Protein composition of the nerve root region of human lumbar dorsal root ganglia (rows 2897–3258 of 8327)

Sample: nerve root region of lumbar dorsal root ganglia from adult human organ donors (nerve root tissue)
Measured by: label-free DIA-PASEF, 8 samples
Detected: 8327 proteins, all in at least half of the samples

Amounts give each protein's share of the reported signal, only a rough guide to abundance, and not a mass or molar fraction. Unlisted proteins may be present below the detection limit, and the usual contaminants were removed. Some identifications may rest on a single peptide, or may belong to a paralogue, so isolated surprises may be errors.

2897. MAP7 domain-containing protein 3 (MAP7D3) — 34 ppm
2898. AKAP2 — 34 ppm
2899. Angiopoietin-related protein 7 (ANGPTL7) — 34 ppm
2900. Monocarboxylate transporter 1 (SLC16A1) — 34 ppm
2901. Dedicator of cytokinesis protein 7 (DOCK7) — 34 ppm
2902. Hydrocephalus-inducing protein homolog (HYDIN) — 34 ppm, seen in 6 of 8
2903. L-aminoadipate-semialdehyde dehydrogenase-phosphopantetheinyl transferase (AASDHPPT) — 34 ppm
2904. Methylmalonyl-CoA mutase, mitochondrial (MMUT) — 34 ppm
2905. TBC1 domain family member 9B (TBC1D9B) — 34 ppm
2906. Ataxin-2-like protein (ATXN2L) — 34 ppm
2907. Ephrin-B2 (EFNB2) — 34 ppm
2908. Presequence protease, mitochondrial (PITRM1) — 34 ppm
2909. FSD1-like protein (FSD1L) — 34 ppm
2910. Oxysterol-binding protein-related protein 1 (OSBPL1A) — 34 ppm
2911. Cytosolic purine 5'-nucleotidase (NT5C2) — 34 ppm
2912. Nuclear receptor coactivator 5 (NCOA5) — 34 ppm
2913. Phosphoglucomutase-like protein 5 (PGM5) — 34 ppm
2914. Cadherin-13 (CDH13) — 33 ppm
2915. 7-dehydrocholesterol reductase (DHCR7) — 33 ppm
2916. Trichohyalin (TCHH) — 33 ppm
2917. V-type proton ATPase 16 kDa proteolipid subunit c (ATP6V0C) — 33 ppm
2918. WAS protein family homolog 2 (WASH2P) — 33 ppm
2919. Prolyl 4-hydroxylase subunit alpha-1 (P4HA1) — 33 ppm
2920. Nuclear receptor coactivator 7 (NCOA7) — 33 ppm
2921. Cleavage and polyadenylation specificity factor subunit 7 (CPSF7) — 33 ppm
2922. WD repeat-containing protein 5 (WDR5) — 33 ppm
2923. Ras-related protein Rab-4A (RAB4A) — 33 ppm
2924. Peptidase inhibitor 16 (PI16) — 33 ppm
2925. ERO1-like protein alpha (ERO1A) — 33 ppm
2926. Armadillo repeat-containing protein 10 (ARMC10) — 33 ppm
2927. Heat shock 70 kDa protein 4L (HSPA4L) — 33 ppm
2928. Small ribosomal subunit protein mS29 (DAP3) — 33 ppm
2929. Methionine aminopeptidase 2 (METAP2) — 33 ppm
2930. Beta-mannosidase (MANBA) — 33 ppm
2931. Striatin (STRN) — 33 ppm
2932. Leucine carboxyl methyltransferase 1 (LCMT1) — 33 ppm
2933. CCA tRNA nucleotidyltransferase 1, mitochondrial (TRNT1) — 33 ppm
2934. Interferon-induced GTP-binding protein Mx2 (MX2) — 33 ppm
2935. Adhesion G protein-coupled receptor E5 (ADGRE5) — 33 ppm
2936. Rab3 GTPase-activating protein catalytic subunit (RAB3GAP1) — 33 ppm
2937. Dual specificity protein phosphatase 23 (DUSP23) — 33 ppm
2938. C-Jun-amino-terminal kinase-interacting protein 4 (SPAG9) — 33 ppm
2939. MARVEL domain-containing protein 1 (MARVELD1) — 33 ppm
2940. SUMO-activating enzyme subunit 1 (SAE1) — 33 ppm
2941. Rho guanine nucleotide exchange factor 7 (ARHGEF7) — 33 ppm
2942. Cullin-1 (CUL1) — 33 ppm
2943. Synaptosomal-associated protein 29 (SNAP29) — 33 ppm
2944. Alpha-mannosidase 2C1 (MAN2C1) — 33 ppm
2945. Transmembrane protein 106B (TMEM106B) — 33 ppm
2946. Cerebellin-4 (CBLN4) — 33 ppm
2947. NAD(P)H dehydrogenase [quinone] 1 (NQO1) — 33 ppm
2948. Clathrin interactor 1 (CLINT1) — 33 ppm
2949. Signal transducer and activator of transcription 5A (STAT5A) — 33 ppm
2950. Arf-GAP domain and FG repeat-containing protein 1 (AGFG1) — 33 ppm
2951. IQ motif and SEC7 domain-containing protein 1 (IQSEC1) — 33 ppm
2952. Phytanoyl-CoA hydroxylase-interacting protein-like (PHYHIPL) — 33 ppm
2953. Oxysterol-binding protein-related protein 3 (OSBPL3) — 33 ppm
2954. Unconventional myosin-VI (MYO6) — 33 ppm
2955. Geranylgeranyl transferase type-1 subunit beta (PGGT1B) — 33 ppm
2956. Multifunctional procollagen lysine hydroxylase and glycosyltransferase LH3 (PLOD3) — 33 ppm
2957. Protein O-glucosyltransferase 3 (POGLUT3) — 33 ppm
2958. Golgi resident protein GCP60 (ACBD3) — 33 ppm
2959. Mitofusin-2 (MFN2) — 33 ppm
2960. Plexin-B3 (PLXNB3) — 33 ppm
2961. Septin-6 (SEPTIN6) — 33 ppm
2962. Rab-like protein 3 (RABL3) — 33 ppm
2963. NADH dehydrogenase [ubiquinone] 1 beta subcomplex subunit 7 (NDUFB7) — 33 ppm
2964. Regulator of microtubule dynamics protein 1 (RMDN1) — 33 ppm
2965. Integrin beta-5 (ITGB5) — 33 ppm
2966. Galactose-1-phosphate uridylyltransferase (GALT) — 33 ppm
2967. Brefeldin A-inhibited guanine nucleotide-exchange protein 1 (ARFGEF1) — 33 ppm
2968. DNA topoisomerase I, mitochondrial (TOP1MT) — 33 ppm
2969. Protein phosphatase 1B (PPM1B) — 33 ppm
2970. Translation initiation factor eIF2B subunit gamma (EIF2B3) — 33 ppm
2971. Ubiquitin domain-containing protein 2 (UBTD2) — 33 ppm
2972. RNA cytosine C(5)-methyltransferase NSUN2 (NSUN2) — 33 ppm
2973. Acyl-protein thioesterase 2 (LYPLA2) — 33 ppm
2974. Exocyst complex component 7 (EXOC7) — 33 ppm
2975. Serine/threonine-protein phosphatase PGAM5, mitochondrial (PGAM5) — 33 ppm
2976. CCHC-type zinc finger nucleic acid binding protein (CNBP) — 33 ppm
2977. Trafficking protein particle complex subunit 2-like protein (TRAPPC2L) — 32 ppm
2978. Coiled-coil domain-containing protein 93 (CCDC93) — 32 ppm
2979. Delta(14)-sterol reductase LBR (LBR) — 32 ppm
2980. Perilipin-4 (PLIN4) — 32 ppm, seen in 7 of 8
2981. Alkyldihydroxyacetonephosphate synthase, peroxisomal (AGPS) — 32 ppm
2982. Electrogenic aspartate/glutamate antiporter SLC25A13, mitochondrial (SLC25A13) — 32 ppm
2983. Mitogen-activated protein kinase 10 (MAPK10) — 32 ppm
2984. RNA transcription, translation and transport factor protein (RTRAF) — 32 ppm
2985. Intersectin-1 (ITSN1) — 32 ppm
2986. Rho guanine nucleotide exchange factor 16 (ARHGEF16) — 32 ppm
2987. Angiogenin (ANG) — 32 ppm
2988. Leucine--tRNA ligase, mitochondrial (LARS2) — 32 ppm
2989. Claudin domain-containing protein 1 (CLDND1) — 32 ppm
2990. Tyrosine-protein kinase BTK (BTK) — 32 ppm
2991. Phosphatidylinositol 3-kinase regulatory subunit alpha (PIK3R1) — 32 ppm
2992. Leukotriene C4 synthase (LTC4S) — 32 ppm
2993. Methyltransferase-like 26 (METTL26) — 32 ppm
2994. NADH dehydrogenase [ubiquinone] 1 alpha subcomplex subunit 2 (NDUFA2) — 32 ppm
2995. Uncharacterized protein C3orf38 (C3orf38) — 32 ppm
2996. Apolipoprotein C-I (APOC1) — 32 ppm
2997. WD40 repeat-containing protein SMU1 (SMU1) — 32 ppm
2998. ATP synthase F(0) complex subunit k, mitochondrial (ATP5MK) — 32 ppm
2999. Secreted frizzled-related protein 3 (FRZB) — 32 ppm, seen in 7 of 8
3000. Dedicator of cytokinesis protein 11 (DOCK11) — 32 ppm
3001. YLP motif-containing protein 1 (YLPM1) — 32 ppm
3002. N-alpha-acetyltransferase 10 (NAA10) — 32 ppm
3003. LIM domain and actin-binding protein 1 (LIMA1) — 32 ppm
3004. Spermatid perinuclear RNA-binding protein (STRBP) — 32 ppm
3005. Ribonucleoprotein PTB-binding 2 (RAVER2) — 32 ppm
3006. Vacuole membrane protein 1 (VMP1) — 32 ppm
3007. Transient receptor potential cation channel subfamily V member 2 (TRPV2) — 32 ppm
3008. Enhancer of rudimentary homolog (ERH) — 32 ppm
3009. Nucleoredoxin (NXN) — 32 ppm
3010. Alanine--tRNA ligase, mitochondrial (AARS2) — 32 ppm
3011. Probable glutathione peroxidase 8 (GPX8) — 32 ppm
3012. Insulin receptor (INSR) — 32 ppm
3013. Serine/threonine-protein kinase MRCK beta (CDC42BPB) — 32 ppm
3014. Fibrillin-2 (FBN2) — 32 ppm
3015. WD repeat-containing protein 44 (WDR44) — 32 ppm
3016. RNA-binding protein 25 (RBM25) — 32 ppm
3017. E3 SUMO-protein ligase RanBP2 (RANBP2) — 32 ppm
3018. G-rich sequence factor 1 (GRSF1) — 32 ppm
3019. Nesprin-3 (SYNE3) — 32 ppm
3020. Complement factor D (CFD) — 32 ppm
3021. Ubiquitin conjugation factor E4 A (UBE4A) — 32 ppm
3022. N-alpha-acetyltransferase 50 (NAA50) — 32 ppm
3023. Serine/threonine-protein phosphatase 2A 56 kDa regulatory subunit gamma isoform (PPP2R5C) — 32 ppm
3024. Rho GTPase-activating protein 10 (ARHGAP10) — 32 ppm
3025. ERI1 exoribonuclease 3 (ERI3) — 32 ppm
3026. Armadillo repeat-containing X-linked protein 1 (ARMCX1) — 32 ppm
3027. CTP synthase 1 (CTPS1) — 32 ppm
3028. Prostacyclin synthase (PTGIS) — 32 ppm
3029. Protein IWS1 homolog (IWS1) — 32 ppm
3030. Immunoglobulin lambda variable 1-36 (IGLV1-36) — 31 ppm
3031. Exocyst complex component 6B (EXOC6B) — 31 ppm
3032. Ras-related protein R-Ras2 (RRAS2) — 31 ppm
3033. SRSF protein kinase 1 (SRPK1) — 31 ppm
3034. Ras GTPase-activating protein-binding protein 2 (G3BP2) — 31 ppm
3035. Guanosine-3',5'-bis(diphosphate) 3'-pyrophosphohydrolase MESH1 (HDDC3) — 31 ppm
3036. mRNA export factor RAE1 (RAE1) — 31 ppm
3037. Exocyst complex component 1 (EXOC1) — 31 ppm
3038. Calcium/calmodulin-dependent protein kinase type II subunit gamma (CAMK2G) — 31 ppm
3039. SLIT-ROBO Rho GTPase-activating protein 2 (SRGAP2) — 31 ppm
3040. Transmembrane 9 superfamily member 4 (TM9SF4) — 31 ppm
3041. Voltage-gated hydrogen channel 1 (HVCN1) — 31 ppm
3042. H/ACA ribonucleoprotein complex subunit DKC1 (DKC1) — 31 ppm
3043. Actin-binding LIM protein 2 (ABLIM2) — 31 ppm
3044. NADH dehydrogenase [ubiquinone] 1 beta subcomplex subunit 4 (NDUFB4) — 31 ppm
3045. Cytochrome b-245 light chain (CYBA) — 31 ppm
3046. VIP36-like protein (LMAN2L) — 31 ppm
3047. C-X-C motif chemokine 14 (CXCL14) — 31 ppm, seen in 7 of 8
3048. Nucleolysin TIAR (TIAL1) — 31 ppm
3049. Immunoglobulin heavy constant delta (IGHD) — 31 ppm
3050. Filamin A-interacting protein 1-like (FILIP1L) — 31 ppm
3051. Selenoprotein W (SELENOW) — 31 ppm
3052. Importin-9 (IPO9) — 31 ppm
3053. TBC1 domain family member 24 (TBC1D24) — 31 ppm
3054. Protein numb homolog (NUMB) — 31 ppm
3055. Sorting nexin-18 (SNX18) — 31 ppm
3056. C2 domain-containing protein 5 (C2CD5) — 31 ppm
3057. Lysophospholipid acyltransferase 5 (LPCAT3) — 31 ppm
3058. 2',5'-phosphodiesterase 12 (PDE12) — 31 ppm
3059. Serine/threonine-protein kinase 38-like (STK38L) — 31 ppm
3060. 4'-phosphopantetheine phosphatase (PANK4) — 31 ppm
3061. TTC37 — 31 ppm
3062. Protein kinase C theta type (PRKCQ) — 31 ppm
3063. rRNA methyltransferase 3, mitochondrial (MRM3) — 31 ppm
3064. Spectrin beta chain, non-erythrocytic 2 (SPTBN2) — 31 ppm
3065. Zinc transporter 7 (SLC30A7) — 31 ppm
3066. DNA repair protein RAD50 (RAD50) — 31 ppm
3067. Phosphatidylinositol 4-phosphate 5-kinase type-1 alpha (PIP5K1A) — 31 ppm
3068. Membrane-associated guanylate kinase, WW and PDZ domain-containing protein 1 (MAGI1) — 31 ppm
3069. Ral GTPase-activating protein subunit beta (RALGAPB) — 31 ppm
3070. Volume-regulated anion channel subunit LRRC8A (LRRC8A) — 31 ppm
3071. Rho guanine nucleotide exchange factor 6 (ARHGEF6) — 31 ppm
3072. Dedicator of cytokinesis protein 6 (DOCK6) — 31 ppm
3073. Ribosome quality control complex subunit NEMF (NEMF) — 31 ppm
3074. Thrombospondin-2 (THBS2) — 31 ppm
3075. Pre-mRNA 3'-end-processing factor FIP1 (FIP1L1) — 31 ppm
3076. Uroporphyrinogen decarboxylase (UROD) — 31 ppm
3077. Ubiquilin-2 (UBQLN2) — 31 ppm
3078. Protein prune homolog 2 (PRUNE2) — 31 ppm
3079. Procollagen-lysine,2-oxoglutarate 5-dioxygenase 1 (PLOD1) — 31 ppm
3080. Peptidyl-prolyl cis-trans isomerase H (PPIH) — 31 ppm
3081. Kinesin light chain 2 (KLC2) — 31 ppm
3082. Spondin-1 (SPON1) — 31 ppm
3083. Nucleoporin SEH1 (SEH1L) — 31 ppm
3084. 72 kDa type IV collagenase (MMP2) — 31 ppm
3085. Sortilin (SORT1) — 31 ppm
3086. Immunoglobulin heavy variable 4-30-2 (IGHV4-30-2) — 31 ppm
3087. Reticulocalbin-2 (RCN2) — 31 ppm
3088. Putative inactive carboxylesterase 4 (CES1P1) — 31 ppm
3089. NPC intracellular cholesterol transporter 1 (NPC1) — 31 ppm
3090. Uridine 5'-monophosphate synthase (UMPS) — 31 ppm
3091. Protein tyrosine phosphatase type IVA 1 (PTP4A1) — 31 ppm
3092. Centromere/kinetochore protein zw10 homolog (ZW10) — 31 ppm
3093. Bifunctional epoxide hydrolase 2 (EPHX2) — 31 ppm
3094. COUP transcription factor 1 (NR2F1) — 31 ppm
3095. Small G protein signaling modulator 3 (SGSM3) — 31 ppm
3096. Microsomal glutathione S-transferase 1 (MGST1) — 31 ppm
3097. Prefoldin subunit 4 (PFDN4) — 30 ppm
3098. Stathmin-2 (STMN2) — 30 ppm
3099. Mitogen-activated protein kinase 8 (MAPK8) — 30 ppm
3100. Thioredoxin domain-containing protein 12 (TXNDC12) — 30 ppm
3101. Metaxin-2 (MTX2) — 30 ppm
3102. NmrA-like family domain-containing protein 1 (NMRAL1) — 30 ppm
3103. Adenosine 3'-phospho 5'-phosphosulfate transporter 1 (SLC35B2) — 30 ppm
3104. Sister chromatid cohesion protein PDS5 homolog B (PDS5B) — 30 ppm
3105. Rab3 GTPase-activating protein non-catalytic subunit (RAB3GAP2) — 30 ppm
3106. Matrix metalloproteinase-14 (MMP14) — 30 ppm
3107. Chloride channel protein 2 (CLCN2) — 30 ppm
3108. Rab5 GDP/GTP exchange factor (RABGEF1) — 30 ppm
3109. Cathepsin S (CTSS) — 30 ppm
3110. Vacuolar protein sorting-associated protein 26C (VPS26C) — 30 ppm
3111. Tubulin alpha-8 chain (TUBA8) — 30 ppm
3112. Translation initiation factor eIF2B subunit delta (EIF2B4) — 30 ppm
3113. Protein spire homolog 1 (SPIRE1) — 30 ppm
3114. Sodium/potassium-transporting ATPase subunit alpha-4 (ATP1A4) — 30 ppm
3115. CD302 antigen (CD302) — 30 ppm
3116. 5'(3')-deoxyribonucleotidase, cytosolic type (NT5C) — 30 ppm
3117. Bis(5'-nucleosyl)-tetraphosphatase [asymmetrical] (NUDT2) — 30 ppm
3118. Importin subunit alpha-5 (KPNA1) — 30 ppm
3119. Myotubularin-related protein 5 (SBF1) — 30 ppm
3120. Derlin-1 (DERL1) — 30 ppm
3121. Armadillo repeat-containing protein 1 (ARMC1) — 30 ppm
3122. U6 snRNA-associated Sm-like protein LSm6 (LSM6) — 30 ppm
3123. UMP-CMP kinase 2, mitochondrial (CMPK2) — 30 ppm
3124. Rab11 family-interacting protein 5 (RAB11FIP5) — 30 ppm
3125. Protein transport protein Sec23B (SEC23B) — 30 ppm
3126. Trafficking protein particle complex subunit 8 (TRAPPC8) — 30 ppm
3127. Syntaxin-1B (STX1B) — 30 ppm
3128. GRIP1-associated protein 1 (GRIPAP1) — 30 ppm
3129. Cdc42 effector protein 4 (CDC42EP4) — 30 ppm
3130. WD repeat-containing protein 18 (WDR18) — 30 ppm
3131. UDP-glucose 4-epimerase (GALE) — 30 ppm
3132. Transmembrane emp24 domain-containing protein 1 (TMED1) — 30 ppm
3133. Ecto-ADP-ribosyltransferase 3 (ART3) — 30 ppm
3134. Cytoplasmic protein NCK2 (NCK2) — 30 ppm
3135. DnaJ homolog subfamily C member 7 (DNAJC7) — 30 ppm
3136. Mineralization regulator ANKH (ANKH) — 30 ppm
3137. Disabled homolog 2 (DAB2) — 30 ppm
3138. Polyunsaturated fatty acid 5-lipoxygenase (ALOX5) — 30 ppm
3139. tRNA N6-adenosine threonylcarbamoyltransferase (OSGEP) — 30 ppm
3140. Exosome complex component RRP41 (EXOSC4) — 30 ppm
3141. ATP-dependent RNA helicase DDX42 (DDX42) — 30 ppm
3142. Protein argonaute-1 (AGO1) — 30 ppm
3143. Mitochondrial adenyl nucleotide antiporter SLC25A25 (SLC25A25) — 30 ppm
3144. Multidrug resistance-associated protein 1 (ABCC1) — 30 ppm
3145. Podocalyxin (PODXL) — 30 ppm
3146. Arfaptin-1 (ARFIP1) — 30 ppm
3147. Transmembrane protein 230 (TMEM230) — 30 ppm
3148. Large ribosomal subunit protein mL62 (MRPL58) — 30 ppm
3149. Iron-sulfur cluster assembly factor IBA57, mitochondrial (IBA57) — 30 ppm
3150. Phosphatidate cytidylyltransferase 2 (CDS2) — 30 ppm
3151. Receptor tyrosine-protein kinase erbB-2 (ERBB2) — 30 ppm
3152. Spectrin alpha chain, erythrocytic 1 (SPTA1) — 30 ppm
3153. Cartilage oligomeric matrix protein (COMP) — 30 ppm
3154. Rho GTPase-activating protein 4 (ARHGAP4) — 30 ppm
3155. Septin-5 (SEPTIN5) — 30 ppm
3156. Dynein light chain roadblock-type 1 (DYNLRB1) — 30 ppm
3157. Fructose-1,6-bisphosphatase 1 (FBP1) — 30 ppm
3158. HCLS1-binding protein 3 (HS1BP3) — 30 ppm
3159. Probable ATP-dependent RNA helicase DDX46 (DDX46) — 30 ppm
3160. Rab GTPase-binding effector protein 2 (RABEP2) — 30 ppm
3161. Protein regulator of cytokinesis 1 (PRC1) — 30 ppm
3162. Serpin B8 (SERPINB8) — 30 ppm
3163. TOR1AIP2 — 30 ppm
3164. Rho GTPase-activating protein 19 (ARHGAP19) — 30 ppm
3165. Small glutamine-rich tetratricopeptide repeat-containing protein alpha (SGTA) — 30 ppm
3166. Charged multivesicular body protein 4a (CHMP4A) — 30 ppm
3167. Synapse-associated protein 1 (SYAP1) — 30 ppm
3168. Protein kinase C delta type (PRKCD) — 30 ppm
3169. Haloacid dehalogenase-like hydrolase domain-containing protein 3 (HDHD3) — 30 ppm
3170. Testis-expressed protein 264 (TEX264) — 30 ppm
3171. Plexin-A1 (PLXNA1) — 30 ppm
3172. BRISC complex subunit Abraxas 2 (ABRAXAS2) — 30 ppm
3173. Tyrosine-protein kinase JAK1 (JAK1) — 30 ppm
3174. Secretory carrier-associated membrane protein 3 (SCAMP3) — 30 ppm
3175. Pleckstrin homology domain-containing family A member 2 (PLEKHA2) — 30 ppm
3176. 26S proteasome non-ATPase regulatory subunit 10 (PSMD10) — 29 ppm
3177. Exocyst complex component 5 (EXOC5) — 29 ppm
3178. Integrin beta-3 (ITGB3) — 29 ppm
3179. Ankyrin repeat domain-containing protein 29 (ANKRD29) — 29 ppm
3180. Cyclic AMP-dependent transcription factor ATF-1 (ATF1) — 29 ppm
3181. Endothelial protein C receptor (PROCR) — 29 ppm
3182. Calcineurin B homologous protein 1 (CHP1) — 29 ppm
3183. Programmed cell death protein 10 (PDCD10) — 29 ppm
3184. Major facilitator superfamily domain-containing protein 10 (MFSD10) — 29 ppm
3185. NADH dehydrogenase [ubiquinone] 1 subunit C2 (NDUFC2) — 29 ppm
3186. Ras-related protein Rab-27A (RAB27A) — 29 ppm
3187. Serine/threonine-protein kinase WNK1 (WNK1) — 29 ppm
3188. GTPase IMAP family member 1 (GIMAP1) — 29 ppm
3189. eIF5-mimic protein 1 (BZW2) — 29 ppm
3190. Putative phospholipase B-like 2 (PLBD2) — 29 ppm
3191. Rho guanine nucleotide exchange factor 1 (ARHGEF1) — 29 ppm
3192. AP2-associated protein kinase 1 (AAK1) — 29 ppm
3193. Sister chromatid cohesion protein PDS5 homolog A (PDS5A) — 29 ppm
3194. Neutrophil cytosol factor 2 (NCF2) — 29 ppm
3195. Peroxidasin homolog (PXDN) — 29 ppm
3196. Pyruvate dehydrogenase protein X component, mitochondrial (PDHX) — 29 ppm
3197. Peptidyl-prolyl cis-trans isomerase NIMA-interacting 4 (PIN4) — 29 ppm
3198. 2'-5'-oligoadenylate synthase 2 (OAS2) — 29 ppm
3199. Beta-arrestin-2 (ARRB2) — 29 ppm
3200. Branched-chain-amino-acid aminotransferase, mitochondrial (BCAT2) — 29 ppm
3201. Enhancer of mRNA-decapping protein 4 (EDC4) — 29 ppm
3202. Ankyrin-1 (ANK1) — 29 ppm
3203. Focal adhesion kinase 1 (PTK2) — 29 ppm
3204. ARF GTPase-activating protein GIT2 (GIT2) — 29 ppm
3205. FAS-associated factor 1 (FAF1) — 29 ppm
3206. Proton-coupled zinc antiporter SLC30A9, mitochondrial (SLC30A9) — 29 ppm
3207. Probable E3 ubiquitin-protein ligase HERC4 (HERC4) — 29 ppm
3208. Protein diaphanous homolog 1 (DIAPH1) — 29 ppm
3209. (3R)-3-hydroxyacyl-CoA dehydrogenase (HSD17B8) — 29 ppm
3210. Protein sel-1 homolog 1 (SEL1L) — 29 ppm
3211. G-protein coupled receptor family C group 5 member B (GPRC5B) — 29 ppm
3212. Dipeptidyl peptidase 4 (DPP4) — 29 ppm
3213. Cytochrome b-c1 complex subunit 9 (UQCR10) — 29 ppm
3214. Choline dehydrogenase, mitochondrial (CHDH) — 29 ppm
3215. Myotubularin (MTM1) — 29 ppm
3216. Collagen alpha-3(V) chain (COL5A3) — 29 ppm
3217. Thioredoxin reductase-like selenoprotein T (SELENOT) — 29 ppm
3218. Metalloreductase STEAP3 (STEAP3) — 29 ppm
3219. RNA cytidine acetyltransferase (NAT10) — 29 ppm
3220. Gap junction beta-1 protein (GJB1) — 29 ppm
3221. Epsin-2 (EPN2) — 29 ppm
3222. KIF-binding protein (KIFBP) — 29 ppm
3223. Cyclin-Y (CCNY) — 29 ppm
3224. Nebulin (NEB) — 29 ppm
3225. DCN1-like protein 1 (DCUN1D1) — 29 ppm
3226. Diphosphoinositol polyphosphate phosphohydrolase 2 (NUDT4) — 29 ppm
3227. NEDD8-activating enzyme E1 catalytic subunit (UBA3) — 29 ppm
3228. Golgi-specific brefeldin A-resistance guanine nucleotide exchange factor 1 (GBF1) — 29 ppm
3229. Choline-phosphate cytidylyltransferase B (PCYT1B) — 29 ppm
3230. Ubiquitin carboxyl-terminal hydrolase MINDY-3 (MINDY3) — 29 ppm
3231. Probable ATP-dependent RNA helicase DHX35 (DHX35) — 29 ppm
3232. CTTNBP2 N-terminal-like protein (CTTNBP2NL) — 29 ppm
3233. Delta(14)-sterol reductase TM7SF2 (TM7SF2) — 29 ppm
3234. Immunoglobulin heavy variable 4-4 (IGHV4-4) — 29 ppm
3235. Protein phosphatase inhibitor 2 (PPP1R2) — 29 ppm
3236. Phosphoribosylformylglycinamidine synthase (PFAS) — 29 ppm
3237. Chloride intracellular channel protein 2 (CLIC2) — 29 ppm
3238. Alkaline phosphatase, tissue-nonspecific isozyme (ALPL) — 29 ppm
3239. Lysosomal acid phosphatase (ACP2) — 29 ppm
3240. Glycerol kinase (GK) — 29 ppm
3241. U4/U6 small nuclear ribonucleoprotein Prp3 (PRPF3) — 29 ppm
3242. Protein GOLM2 (GOLM2) — 29 ppm
3243. Glycylpeptide N-tetradecanoyltransferase 1 (NMT1) — 29 ppm
3244. Presenilin-associated rhomboid-like protein, mitochondrial (PARL) — 29 ppm
3245. Trafficking protein particle complex subunit 9 (TRAPPC9) — 29 ppm
3246. Thiamine-triphosphatase (THTPA) — 29 ppm
3247. Acyl-coenzyme A thioesterase 8 (ACOT8) — 29 ppm
3248. Probable bifunctional dTTP/UTP pyrophosphatase/methyltransferase protein (ASMTL) — 28 ppm
3249. Peptidyl-prolyl cis-trans isomerase D (PPID) — 28 ppm
3250. Sorting nexin-4 (SNX4) — 28 ppm
3251. Medium-chain acyl-CoA ligase ACSF2, mitochondrial (ACSF2) — 28 ppm
3252. U8 snoRNA-decapping enzyme (NUDT16) — 28 ppm
3253. Selenoprotein F (SELENOF) — 28 ppm
3254. Liprin-beta-1 (PPFIBP1) — 28 ppm
3255. FH2 domain-containing protein 1 (FHDC1) — 28 ppm
3256. Protein unc-45 homolog A (UNC45A) — 28 ppm
3257. ELMO domain-containing protein 2 (ELMOD2) — 28 ppm
3258. Proto-oncogene tyrosine-protein kinase Src (SRC) — 28 ppm